**A0A3B5Y345 – Aminotransferase class I/classII domain-containing protein, Triticum aestivum**

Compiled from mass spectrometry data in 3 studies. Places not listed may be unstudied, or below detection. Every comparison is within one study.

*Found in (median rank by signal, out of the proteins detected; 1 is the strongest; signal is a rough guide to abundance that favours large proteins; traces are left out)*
- leaf; #740 of 4100 (1 study)
- wheat flour; #1200 of 1900 (1 study)
- root; #3500 of 6100 (1 study)